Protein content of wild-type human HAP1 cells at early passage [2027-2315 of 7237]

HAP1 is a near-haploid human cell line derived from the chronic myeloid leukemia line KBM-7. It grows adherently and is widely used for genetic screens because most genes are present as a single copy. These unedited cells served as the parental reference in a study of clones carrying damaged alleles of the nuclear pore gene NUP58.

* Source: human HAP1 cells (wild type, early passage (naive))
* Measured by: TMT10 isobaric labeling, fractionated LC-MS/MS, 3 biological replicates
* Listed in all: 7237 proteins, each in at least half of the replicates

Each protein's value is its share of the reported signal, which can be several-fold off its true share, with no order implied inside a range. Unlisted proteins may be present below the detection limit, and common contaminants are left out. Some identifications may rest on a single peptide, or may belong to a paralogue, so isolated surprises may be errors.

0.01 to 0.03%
A0A087WYP2 (Selenoprotein H); AARS2 (Alanine--tRNA ligase, mitochondrial); ACADSB (Short/branched chain specific acyl-CoA dehydrogenase, mitochondrial); ACSL4 (Long-chain-fatty-acid--CoA ligase 4); ACTC1 (Actin, alpha cardiac muscle 1); ADO (2-aminoethanethiol dioxygenase); AHCYL1 (S-adenosylhomocysteine hydrolase-like protein 1); AIFM2 (Ferroptosis suppressor protein 1); ALDH16A1 (Aldehyde dehydrogenase family 16 member A1).
ALG5 (Dolichyl-phosphate beta-glucosyltransferase); AP2A2 (AP-2 complex subunit alpha-2); APC (Adenomatous polyposis coli protein); ARFGEF2 (Brefeldin A-inhibited guanine nucleotide-exchange protein 2); ARHGAP18 (Rho GTPase-activating protein 18); ARHGAP21 (Rho GTPase-activating protein 21); ARHGEF2 (Rho guanine nucleotide exchange factor 2); ARHGEF7 (Rho guanine nucleotide exchange factor 7); ARID2 (AT-rich interactive domain-containing protein 2).
ASMTL (Probable bifunctional dTTP/UTP pyrophosphatase/methyltransferase protein); ASNA1; ATP5PD (ATP synthase peripheral stalk subunit d, mitochondrial); AUP1 (Lipid droplet-regulating VLDL assembly factor AUP1); BCOR (BCL-6 corepressor); BDH2 (Dehydrogenase/reductase SDR family member 6); BLM (Bloom syndrome protein); BTF3L4 (Transcription factor BTF3 homolog 4); BUD13 (BUD13 homolog).
CAP2 (Adenylyl cyclase-associated protein 2); CAPZA1 (F-actin-capping protein subunit alpha-1); CBL (E3 ubiquitin-protein ligase CBL); CBR3 (Carbonyl reductase [NADPH] 3); CCDC25 (Coiled-coil domain-containing protein 25); CCDC50 (Coiled-coil domain-containing protein 50); CCNT1 (Cyclin-T1); CDK12 (Cyclin-dependent kinase 12); CDK5RAP2 (CDK5 regulatory subunit-associated protein 2).
CDO1 (Cysteine dioxygenase type 1); CENPH (Centromere protein H); CFAP20 (Cilia- and flagella-associated protein 20); CHD2 (Chromodomain-helicase-DNA-binding protein 2); CHID1 (Chitinase domain-containing protein 1); CISD1 (CDGSH iron-sulfur domain-containing protein 1); CMPK1 (UMP-CMP kinase); COPS7A (COP9 signalosome complex subunit 7a); COX15 (Heme A synthase COX15).
CREBBP (CREB-binding protein); CRK (Adapter molecule crk); CROCC (Rootletin); CTSZ (Cathepsin Z); CTTNBP2NL (CTTNBP2 N-terminal-like protein); CXADR (Coxsackievirus and adenovirus receptor); CYRIB (CYFIP-related Rac1 interactor B); DCK (Deoxycytidine kinase); DDX39A (ATP-dependent RNA helicase DDX39A).
DDX52 (Probable ATP-dependent RNA helicase DDX52); DHODH (Dihydroorotate dehydrogenase (quinone), mitochondrial); DHRS7 (Dehydrogenase/reductase SDR family member 7); DIS3L2 (DIS3-like exonuclease 2); DLG1 (Disks large homolog 1); DMAP1 (DNA methyltransferase 1-associated protein 1); DMXL1 (DmX-like protein 1); DNAJB6 (DnaJ homolog subfamily B member 6); DNAJC11 (DnaJ homolog subfamily C member 11).
DOCK1 (Dedicator of cytokinesis protein 1); DPF2 (Zinc finger protein ubi-d4); DRG2 (Developmentally-regulated GTP-binding protein 2); DSTN (Destrin); DUS3L (tRNA-dihydrouridine(47) synthase [NAD(P)(+)]-like); DUT (Deoxyuridine 5'-triphosphate nucleotidohydrolase, mitochondrial); EHBP1 (EH domain-binding protein 1); EIF2B4 (Translation initiation factor eIF2B subunit delta); EIF5A (Eukaryotic translation initiation factor 5A).
ELOVL5 (Very long chain fatty acid elongase 5); EP400 (E1A-binding protein p400); EPB41L5 (Band 4.1-like protein 5); ERO1A (ERO1-like protein alpha); EXOC5 (Exocyst complex component 5); EXOC6 (Exocyst complex component 6); EXOSC2 (Exosome complex component RRP4); EXOSC9 (Exosome complex component RRP45); FAM120C (Constitutive coactivator of PPAR-gamma-like protein 2).
FIP1L1 (Pre-mRNA 3'-end-processing factor FIP1); FNBP4 (Formin-binding protein 4); FNDC3A (Fibronectin type-III domain-containing protein 3A); FRG1 (Protein FRG1); GGCT (Gamma-glutamylcyclotransferase); GINS1 (DNA replication complex GINS protein PSF1); GLUD1 (Glutamate dehydrogenase 1, mitochondrial); GNAS (Guanine nucleotide-binding protein G(s) subunit alpha isoforms short); GNL3L (Guanine nucleotide-binding protein-like 3-like protein).
GNS (N-acetylglucosamine-6-sulfatase); GOLM1 (Golgi membrane protein 1); GPC3 (Glypican-3); GPD1L (Glycerol-3-phosphate dehydrogenase 1-like protein); GRK2 (Beta-adrenergic receptor kinase 1); GTF2B (Transcription initiation factor IIB); GYG1 (Glycogenin-1); HAUS4 (HAUS augmin-like complex subunit 4); HAUS6 (HAUS augmin-like complex subunit 6).
HEBP1 (Heme-binding protein 1); IFIT5 (Interferon-induced protein with tetratricopeptide repeats 5); IMP4 (U3 small nucleolar ribonucleoprotein protein IMP4); INTS3 (Integrator complex subunit 3); ISYNA1 (Inositol-3-phosphate synthase 1); ITGA2 (Integrin alpha-2); KATNB1 (Katanin p80 WD40 repeat-containing subunit B1); KDM3A (Lysine-specific demethylase 3A); KDM5C (Lysine-specific demethylase 5C).
KIF1B (Kinesin-like protein KIF1B); KIN (DNA/RNA-binding protein KIN17); KLHDC4 (Kelch domain-containing protein 4); LANCL1 (Glutathione S-transferase LANCL1); LARP4B (La-related protein 4B); LCLAT1 (Lysocardiolipin acyltransferase 1); LLGL1 (Lethal(2) giant larvae protein homolog 1); LMAN2 (Vesicular integral-membrane protein VIP36); LONP2 (Lon protease homolog 2, peroxisomal).
LRRC8D (Volume-regulated anion channel subunit LRRC8D); LSM4 (U6 snRNA-associated Sm-like protein LSm4); LSR (Lipolysis-stimulated lipoprotein receptor); LUC7L (Putative RNA-binding protein Luc7-like 1); LYN (Tyrosine-protein kinase Lyn); M6PR (Cation-dependent mannose-6-phosphate receptor); MAIP1 (m-AAA protease-interacting protein 1, mitochondrial); MAP1A (Microtubule-associated protein 1A); MAP4K4 (Mitogen-activated protein kinase kinase kinase kinase 4).
MAP4K5 (Mitogen-activated protein kinase kinase kinase kinase 5); MAPKAPK3 (MAP kinase-activated protein kinase 3); MARK2 (Serine/threonine-protein kinase MARK2); MECP2 (Methyl-CpG-binding protein 2); METAP1 (Methionine aminopeptidase 1); METTL13 (eEF1A lysine and N-terminal methyltransferase); MPHOSPH8 (M-phase phosphoprotein 8); MPP1 (55 kDa erythrocyte membrane protein); MRPL39 (Large ribosomal subunit protein mL39).
MRPS15 (Small ribosomal subunit protein uS15m); MRPS27 (28S ribosomal protein S27, mitochondrial); MRPS35 (Small ribosomal subunit protein mS35); MRPS6 (Small ribosomal subunit protein bS6m); MRRF (Ribosome-recycling factor, mitochondrial); MTIF2 (Translation initiation factor IF-2, mitochondrial); MTPAP (Poly(A) RNA polymerase, mitochondrial); MTR (Methionine synthase); MTRF1L (Peptide chain release factor 1-like, mitochondrial).
NAA16 (N-alpha-acetyltransferase 16, NatA auxiliary subunit); NCK1 (SH2/SH3 adapter protein NCK1); NDC1 (Nucleoporin NDC1); NDUFA13 (NADH dehydrogenase [ubiquinone] 1 alpha subcomplex subunit 13); NDUFA4 (Cytochrome c oxidase subunit NDUFA4); NDUFB9 (NADH dehydrogenase [ubiquinone] 1 beta subcomplex subunit 9); NDUFS3 (NADH dehydrogenase [ubiquinone] iron-sulfur protein 3, mitochondrial); NELFE (Negative elongation factor E); NFS1 (Cysteine desulfurase).
NIPSNAP2 (Protein NipSnap homolog 2); NIT2 (Omega-amidase NIT2); NOA1 (Nitric oxide-associated protein 1); NOC4L (Nucleolar complex protein 4 homolog); NSA2 (Ribosome biogenesis protein NSA2 homolog); NT5DC1 (5'-nucleotidase domain-containing protein 1); NUDCD3 (NudC domain-containing protein 3); NUP88 (Nuclear pore complex protein Nup88); OBSL1 (Obscurin-like protein 1).
OCIAD1 (OCIA domain-containing protein 1); ORC5 (Origin recognition complex subunit 5); OSBPL3 (Oxysterol-binding protein-related protein 3); OSBPL8 (Oxysterol-binding protein-related protein 8); OTUD4 (OTU domain-containing protein 4); OTX2 (Homeobox protein OTX2); PAK1IP1 (p21-activated protein kinase-interacting protein 1); PAN2 (PAN2-PAN3 deadenylation complex catalytic subunit PAN2); PARG (Poly(ADP-ribose) glycohydrolase).
PARP2 (Poly [ADP-ribose] polymerase); PAXBP1 (PAX3- and PAX7-binding protein 1); PC (Pyruvate carboxylase, mitochondrial); PDCD5 (Programmed cell death protein 5); PDCL3 (Phosducin-like protein 3); PDLIM1 (PDZ and LIM domain protein 1); PDLIM7 (PDZ and LIM domain protein 7); PFN2 (Profilin); PHF6 (PHD finger protein 6).
PLA2G4A (Cytosolic phospholipase A2); PML (Protein PML); POLA2 (DNA polymerase alpha subunit B); POLD2 (DNA polymerase delta subunit 2); POLR3C (DNA-directed RNA polymerase III subunit RPC3); POLR3E (DNA-directed RNA polymerase III subunit RPC5); PPA2 (Inorganic pyrophosphatase 2, mitochondrial); PPIG (Peptidyl-prolyl cis-trans isomerase G); PPP4R3A (Serine/threonine-protein phosphatase 4 regulatory subunit 3A).
PRIM2 (DNA primase large subunit); PRKAG1 (5'-AMP-activated protein kinase subunit gamma-1); PRMT7 (Protein arginine N-methyltransferase 7); PRPS1 (Ribose-phosphate pyrophosphokinase 1); PSME3IP1 (PSME3-interacting protein); PSMG1 (Proteasome assembly chaperone 1); PSTPIP2 (Proline-serine-threonine phosphatase-interacting protein 2); PTBP2 (Polypyrimidine tract-binding protein 2); PTGES3L-AARSD1 (Protein PTGES3L-AARSD1).
PURA (Transcriptional activator protein Pur-alpha); PYCARD (Apoptosis-associated speck-like protein containing a CARD); PYM1 (Partner of Y14 and mago); RAB13 (Ras-related protein Rab-13); RAB2A (Ras-related protein Rab-2A); RAB35 (Ras-related protein Rab-35); RAD51 (DNA repair protein RAD51 homolog 1); RBBP4 (Histone-binding protein RBBP4); RBM33 (RNA-binding protein 33).
RBM34 (RNA-binding protein 34); RCOR2 (REST corepressor 2); RFC3 (Replication factor C subunit 3); RHEB (GTP-binding protein Rheb); RHOA (Transforming protein RhoA); RNH1 (Ribonuclease inhibitor); RPIA (Ribose-5-phosphate isomerase); RRP15 (RRP15-like protein); RRP7A (Ribosomal RNA-processing protein 7 homolog A).
RUFY1 (RUN and FYVE domain-containing protein 1); SAPCD2 (Suppressor APC domain-containing protein 2); SARNP (SAP domain-containing ribonucleoprotein); SBF1 (Myotubularin-related protein 5); SCAF4 (SR-related and CTD-associated factor 4); SEC24A (Protein transport protein Sec24A); SETX (Probable helicase senataxin); SLAIN2 (SLAIN motif-containing protein 2); SLC1A5 (Neutral amino acid transporter B(0)).
SLC25A12 (Electrogenic aspartate/glutamate antiporter SLC25A12, mitochondrial); SLMAP (Sarcolemmal membrane-associated protein); SMARCD2 (SMARCD2 protein); SMC6 (Structural maintenance of chromosomes protein 6); SMG6 (Telomerase-binding protein EST1A); SNRPD3 (Small nuclear ribonucleoprotein Sm D3); SNX3 (Sorting nexin-3); SORT1 (Sortilin); SOX2 (Transcription factor SOX-2).
SPECC1L (Cytospin-A); SPG7 (Mitochondrial inner membrane m-AAA protease component paraplegin); SPTLC1 (Serine palmitoyltransferase 1); SPTY2D1 (Protein SPT2 homolog); SRPK2 (SRSF protein kinase 2); SRRM1 (Serine/arginine repetitive matrix protein 1); STAMBP (STAM-binding protein); STK26 (Serine/threonine-protein kinase 26); STOML2 (Stomatin-like protein 2, mitochondrial).
TAF2 (Transcription initiation factor TFIID subunit 2); TANC2 (Protein TANC2); TAOK3 (Serine/threonine-protein kinase TAO3); TBC1D5 (TBC1 domain family member 5); TCEB2 (Transcription elongation factor B polypeptide 2); TELO2 (Telomere length regulation protein TEL2 homolog); THUMPD3 (tRNA (guanine(6)-N(2))-methyltransferase THUMP3); TM9SF4 (Transmembrane 9 superfamily member); TMA16 (Translation machinery-associated protein 16).
TMED2 (Transmembrane emp24 domain-containing protein 2); TMEM43 (Transmembrane protein 43); TMEM97 (Sigma intracellular receptor 2); TMX3 (Protein disulfide-isomerase TMX3); TNRC6B (Trinucleotide repeat-containing gene 6B protein); TNS3 (Tensin-3); TRAPPC3 (Trafficking protein particle complex subunit 3); TRAPPC5 (Trafficking protein particle complex subunit 5); TRUB1 (Pseudouridylate synthase TRUB1).
TSFM (Elongation factor Ts, mitochondrial); TUBGCP3 (Gamma-tubulin complex component 3); TUT4 (Terminal uridylyltransferase 4); UBA52 (Ubiquitin-ribosomal protein eL40 fusion protein); UBE2K (Ubiquitin-conjugating enzyme E2 K); UBE2S (Ubiquitin-conjugating enzyme E2 S); UBE4A (Ubiquitin conjugation factor E4 A); UBR2 (E3 ubiquitin-protein ligase UBR2); UCK2 (Uridine-cytidine kinase 2).
UFC1 (Ubiquitin-fold modifier-conjugating enzyme 1); UPF3B (Regulator of nonsense transcripts 3B); UQCRC1 (Cytochrome b-c1 complex subunit 1, mitochondrial); USP11 (Ubiquitin carboxyl-terminal hydrolase 11); UTP3 (Something about silencing protein 10); VARS2 (Valine--tRNA ligase, mitochondrial); VAT1 (Synaptic vesicle membrane protein VAT-1 homolog); VCPIP1 (Deubiquitinating protein VCPIP1); VPS4B (Vacuolar protein sorting-associated protein 4B).
VPS52 (Vacuolar protein sorting-associated protein 52 homolog); VWA8 (von Willebrand factor A domain-containing protein 8); WDR11 (WD repeat-containing protein 11); WDR18 (WD repeat-containing protein 18); WDR48 (WD repeat-containing protein 48); XPO6 (Exportin-6); YKT6 (Synaptobrevin homolog YKT6); ZMYM3 (Zinc finger MYM-type protein 3); ZNF451 (E3 SUMO-protein ligase ZNF451).
ZWILCH (Protein zwilch homolog).